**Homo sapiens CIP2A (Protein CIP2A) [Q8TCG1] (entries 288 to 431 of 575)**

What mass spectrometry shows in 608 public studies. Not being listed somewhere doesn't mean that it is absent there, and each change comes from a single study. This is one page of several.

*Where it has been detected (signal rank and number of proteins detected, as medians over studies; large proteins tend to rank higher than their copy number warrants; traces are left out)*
* pelvis | rank 3000 of 5400 (1 study)
* SK-OV-3 cells | rank 2900 of 4900 (2 studies, 2500 to 3200)
* CD4+ CAR-T cells | rank 2900 of 5100 (1 study)
* THP-1 macrophages (Homo sapiens with Vaccinia virus) | rank 3500 of 7200 (1 study)
* LM3 cells | rank 3000 of 5300 (1 study)
* CCRF-CEM cells | rank 2500 of 3600 (1 study)
* DU145 cells | rank 3300 of 6200 (2 studies, 3100 to 3500)
* umbilical vein endothelial cells | rank 3200 of 5900 (2 studies, 2300 to 4100)
* luminal progenitor cells | rank 3200 of 5800 (1 study)
* HFFF-TERT fibroblasts (Homo sapiens with Human betaherpesvirus 5) | rank 3500 of 7000 (2 studies, 3400 to 3700)
* MCF10A cells | rank 3600 of 7300 (4 studies, 510 to 4600)
* colon organoids | rank 3700 of 7500 (1 study)
* THP-1 macrophages | rank 3400 of 6300 (2 studies, 3200 to 3600)
* iPSC-derived cardiomyocytes | rank 3900 of 8600 (2 studies, 3600 to 4300)
* dermal lymphatic endothelial cells | rank 2900 of 4600 (1 study)
* bone marrow plasma cells | rank 3300 of 5900 (1 study)
* fibroblasts (Homo sapiens with human cytomegalovirus) | rank 3500 of 6600 (1 study)
* ME-1 cells | rank 3300 of 5800 (1 study)
* EGI-1 cells | rank 3300 of 5800 (1 study)
* Burkitt lymphoma tumor | rank 3000 of 4900 (1 study)
* LNCaP cells | rank 3500 of 6300 (4 studies, 2000 to 4500)
* keratinocytes | rank 2800 of 4200 (1 study)
* Ewing sarcoma xenograft tumors (Homo sapiens with Mus musculus) | rank 3300 of 5600 (1 study)
* iPSC-derived cardiomyocyte differentiation culture | rank 2900 of 4400 (1 study)
* bone marrow mesenchymal stromal cells | rank 3400 of 5800 (1 study)
* SUM159PT cells | rank 3300 of 5600 (4 studies, 630 to 3800)
* OKF6/TERT1 cells | rank 2800 of 4100 (1 study)
* iPSC-derived neural cells | rank 4000 of 8300 (1 study)
* 2-cell embryo | rank 3400 of 6100 (1 study)
* HEK293 Flp-In cells | rank 4100 of 8400 (1 study)
* T-REx-293 cells | rank 3800 of 7100 (2 studies, 2600 to 4900)
* HCT-15 cells | rank 3400 of 5900 (2 studies, 2700 to 4200)
* Huh7 xenograft tumor (Homo sapiens with Mus musculus) | rank 3000 of 4400 (1 study)
* GSC456 glioblastoma stem cells | rank 3800 of 7000 (1 study)
* H460 cells | rank 3700 of 6500 (1 study)
* JHOC-5 cells | rank 3800 of 6900 (2 studies, 3200 to 4300)
* NCI-H292 cells | rank 3500 of 6000 (1 study)
* N/TERT keratinocytes | rank 3200 of 4700 (1 study)
* EBC-1 cells | rank 3900 of 7100 (1 study)
* Calu-3 cells | rank 3900 of 7400 (1 study)
* HepG2 cells | rank 4100 of 7900 (10 studies, middle half 3100 to 4800)
* iPSC-derived midbrain progenitor cells | rank 3800 of 6700 (1 study)
* NCI-H1568 cells | rank 3900 of 7200 (1 study)
* blastocyst | rank 3500 of 5800 (1 study)
* brain organoids (Homo sapiens with Oropouche virus) | rank 3400 of 5200 (1 study)
* Flp-In T-REx 293 cells | rank 4300 of 8300 (1 study)
* THP-1 cells (Homo sapiens with Semliki Forest virus) | rank 3300 of 4900 (1 study)
* brain microvascular endothelial cells | rank 3600 of 5900 (2 studies, 2800 to 4500)
* gingival fibroblasts (Homo sapiens with Human alphaherpesvirus 1) | rank 3400 of 5200 (1 study)
* iPSC-derived endothelial cells | rank 3900 of 6700 (1 study)
* peripheral blood leukemia cells | rank 3600 of 5800 (1 study)
* HFF-1 cells | rank 3600 of 5400 (3 studies, 2400 to 4500)
* gastric cancer cell lines | rank 4300 of 7500 (1 study)
* H4 cells | rank 3600 of 5100 (1 study)
* SNU-387 cells | rank 4000 of 6300 (2 studies, 3200 to 4700)
* PEO1 cells | rank 4100 of 6300 (1 study)
* RCC4 cells | rank 4100 of 6300 (1 study)
* transplanted colon organoids | rank 4200 of 6700 (1 study)
* NCI-H2030 cells | rank 4100 of 6200 (1 study)
* cardiac organoids | rank 4200 of 6600 (1 study)
* lentoid bodies | rank 4900 of 8700 (1 study)
* brain endothelial cells | rank 4900 of 8500 (1 study)
* HMy2.C1R cells | rank 4700 of 7700 (1 study)
* telencephalic organoids | rank 4100 of 5900 (1 study)
* KM12SM cells | rank 4400 of 6700 (1 study)
* pericytes (Homo sapiens with Human immunodeficiency virus 1 with Severe acute respiratory syndrome coronavirus 2) | rank 4300 of 6500 (1 study)
* HAP1 cells | rank 4700 of 7600 (5 studies, 4100 to 5600)
* dermal fibroblasts | rank 4400 of 6400 (3 studies, 2700 to 5000)
* colorectal cancer organoids | rank 4300 of 6200 (1 study)
* pericytes (Homo sapiens with Severe acute respiratory syndrome coronavirus 2) | rank 4400 of 6500 (1 study)
* pericytes | rank 4400 of 6500 (1 study)
* PSN1 cells | rank 5300 of 8900 (1 study)
* KM12C cells | rank 4700 of 6800 (1 study)
* medulloblastoma | rank 4800 of 7200 (1 study)
* KBM-7 cells | rank 5000 of 7500 (1 study)
* placenta barrier model | rank 4900 of 7000 (1 study)
* liver metastasis | rank 4900 of 7000 (1 study)
* aortic endothelial cells | rank 5500 of 8600 (1 study)
* head and neck squamous cell carcinoma tumor | rank 6100 of 9200 (1 study)
* mobilized peripheral blood CD34+ cells | rank 5800 of 8300 (1 study)
* kidney endothelial cells | rank 5900 of 8500 (1 study)
* iPSC-derived macrophages | rank 6200 of 9100 (1 study)
* Merkel cell carcinoma xenograft tumor (Homo sapiens with Mus musculus) | rank 6900 of 11000 (1 study)

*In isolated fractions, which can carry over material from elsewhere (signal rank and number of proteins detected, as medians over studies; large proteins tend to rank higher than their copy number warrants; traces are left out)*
* SHEP21N cells, membranes | rank 160 of 3200 (1 study)
* fibroblasts, cytosol (Homo sapiens with Murine respirovirus) | rank 730 of 5900 (1 study)
* fibroblasts, cytosol | rank 760 of 6100 (1 study)
* Jurkat cells, extracellular vesicles | rank 770 of 4100 (2 studies, 320 to 1200)
* IMR-90 cells, insoluble fraction | rank 1600 of 7300 (1 study)
* fibroblasts, organelles (Homo sapiens with Murine respirovirus) | rank 1600 of 6700 (1 study)
* fibroblasts, organelles | rank 1700 of 6700 (1 study)

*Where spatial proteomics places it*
* cytosol | U2OS cells, Flp-In 293 cells, HEK293 cells, A549 cells

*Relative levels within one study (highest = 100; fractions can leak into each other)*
* CAL-51 cells 100, SUM149PT cells 75, HCC1143 cells 64, HCC38 cells 56, down to HCC1419 cells 37
* BT-549 cells 100, MDA-MB-231 cells 98, HCC1937 cells 82, MDA-MB-453 cells 79, down to HCC2157 cells 42
* embryonic stem cells 100, foreskin fibroblasts 70, embryoid bodies 57
* THP-1 cells 100, HEL92.1.7 cells 88, U-937 cells 67, SIG-M5 cells 66, down to HL-60 cells 7
* SK-MEL-1 cells 100, RPMI-7951 cells 98, SH-4 cells 85, A375 cells 62, down to SK-MEL-3 cells 39
* HEK293T cells 100, U2OS cells 89, RPE1 cells 79, HCT116 cells 41
* Huh7 cells 100, PH5CH hepatocytes 72, HuH-1 cells 57, HuH-6 cells 50, down to HepG2 cells 27
* A431 cells 100, BLM cells 84, NCI-H1975 cells 78, LPS141 cells 73, down to MCF7 cells 29
* U2OS cells 100, HEK293 cells 85, K562 cells 54, MCF7 cells 43, down to HepG2 cells 2
* Huh7 cells 100, PH5CH cells 71, PH5CH-LTm cells 71, PH5CM-LTb1 cells 70, down to HepG2 cells 27
* bone marrow reticulocytes 100, reticulocytes 13
* fractions of neural stem cells: cytosol 100, whole 85, nucleus 20
* fractions of HEK293T cells: whole 100, REEP5-positive ER membrane vesicles 61, microsomes 55
* fractions of MDA-MB-231 cells: blebbisomes 100, motile vesicles 81, small extracellular vesicles 62, large extracellular vesicles 34

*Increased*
* 22Rv1 prostate cancer cells vs benign RWPE-1 cells, both in MEM [human 22Rv1 prostate cancer cells vs human RWPE-1 benign prostate epithelial cells]: 1.9× (n=3)
* adrenocortical tumour vs normal adrenal tissue [adrenal gland tissue from children]: 2× (n=32)
* EBV infection (2 days) vs uninfected [primary B cells isolated from human peripheral blood and cultured]: 1.5× (n=3)
* EBV infection (4 days) vs uninfected [primary B cells isolated from human peripheral blood and cultured]: 6.6× (n=3)
* EBV infection (7 days) vs uninfected [primary B cells isolated from human peripheral blood and cultured]: 6.2× (n=3)
* EBV infection (14 days) vs uninfected [primary B cells isolated from human peripheral blood and cultured]: 5.2× (n=3)
* EBV infection (28 days) vs uninfected [primary B cells isolated from human peripheral blood and cultured]: 4.8× (n=3)
* bone marrow (immature) reticulocytes vs circulating reticulocytes [human bone marrow reticulocytes vs human circulating reticulocytes isolated from peripheral blood]: 7.1× (n=4)
* SARS-CoV-2 infection (24 h) vs mock [human Calu-3 cells]: 1.4× (n=3)
* TGFB1 (10 ng/mL, 48 h) vs untreated [human HCCLM3 hepatocellular carcinoma cells]: 1.6× (n=3)
* 15 h (M/early G1) vs 0 h after release from palbociclib arrest [human hTERT-RPE-1 cells synchronised with palbociclib]: 1.3× (n=2)
* iPSC 201B7 vs parental dermal fibroblasts [human induced pluripotent stem cells 201B7 vs human dermal fibroblasts HDF1388 in culture]: 2.8× (n=3)
* JC polyomavirus infection (day 14) vs mock infection [small extracellular vesicles from the supernatant of human iPSC-derived astrocytes]: quantified only in JCPyV D14 (n=4)
* JC polyomavirus infection (day 21) vs mock infection [small extracellular vesicles from the supernatant of human iPSC-derived astrocytes]: quantified only in JCPyV D21 (n=4)
* JC polyomavirus infection (day 28) vs mock infection [small extracellular vesicles from the supernatant of human iPSC-derived astrocytes]: quantified only in JCPyV D28 (n=4)
* passage 0 vs day 17 of differentiation [human induced pluripotent stem cells differentiated into keratinocytes in culture]: 1.5× (n=5)
* H1N1 (MOI 5, 48 h) vs mock infection [human iPSC-derived (KOLF2.1J) neurons differentiated for 21 days]: 1.6× (n=3)
* pitavastatin plus GGPP vs pitavastatin alone, in BRAF-inhibitor resistant cells [human K029A melanoma cells]: 1.5× (n=3)
* LNCaP prostate cancer cells vs benign RWPE-1 cells, both in MEM [human LNCaP prostate cancer cells vs human RWPE-1 benign prostate epithelial cells]: 1.8× (n=3)
* squamous cell carcinoma vs adenocarcinoma [early-stage non-small cell lung cancer tumours]: 1.5× (n=32)
* large cell carcinoma vs adenocarcinoma [early-stage non-small cell lung cancer tumours]: 1.8× (n=22)
* large cell neuroendocrine carcinoma vs adenocarcinoma [early-stage non-small cell lung cancer tumours]: 2× (n=10)
* MDA-MB-231 triple-negative breast cancer cells vs non-tumorigenic MCF-10A cells [human MDA-MB-231 breast cancer cells vs human MCF-10A breast epithelial cells]: 9.2× (n=9)
* CPYPP (10 µM, 24 h) vs untreated [human MDA-MB-435 cells]: quantified only in CPYPP (n=2)
* PC3 prostate cancer cells vs benign RWPE-1 cells, both in MEM [human PC3 prostate cancer cells vs human RWPE-1 benign prostate epithelial cells]: 4× (n=3)
* STAU1 knockdown vs control [human RD embryonal rhabdomyosarcoma cells]: 2.3× (n=3)
* 12 h after enzymatic dissociation vs undissociated monolayer [human induced pluripotent stem cell-derived retinal pigment epithelium monolayers]: 1.4× (n=3)
* 48 h after enzymatic dissociation vs undissociated monolayer [human induced pluripotent stem cell-derived retinal pigment epithelium monolayers]: 5.4× (n=3)
* palbociclib alone (enlarged) vs palbociclib plus Torin1 for 6 days [human RPE1 cells arrested in G1 with palbociclib]: 1.7× (n=3)
* enlarged cells vs contact-inhibited cells, both in palbociclib for 6 days [human RPE1 cells arrested in G1 with palbociclib]: 1.9× (n=3)
* Semliki Forest virus infection vs mock [human THP-1 cells]: 2.4× (n=4)
* MVA infection (12 h) vs mock-infected (12 h) [PMA-differentiated human THP-1 macrophages]: 1.4× (n=2)

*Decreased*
* 6 Gy irradiation (48 h) vs untreated, in PBRM1 knockout cells [human 1BR3-hTERT immortalized fibroblasts]: 2× (n=2)
* vemurafenib (24 h) vs untreated [human A375 melanoma cells]: 1.7× (n=3)
* riboflavin-deficient vs 1 µM riboflavin medium, 144 h [human A375 melanoma cells]: 1.9× (n=5)
* bleomycin (60 ug/mL, 72 h) vs DMSO control [human A549 lung adenocarcinoma cells]: 2.6× (n=5)
* cisplatin vs dimethylformamide vehicle [human A549 lung carcinoma cells]: 2.3× (n=5)
* tubercidin vs DMSO, SARS-CoV infected [human A549-ACE2 cells]: 1.9× (n=4)
* tubercidin vs DMSO, SARS-CoV-2 infected [human A549-ACE2 cells]: 1.6× (n=4)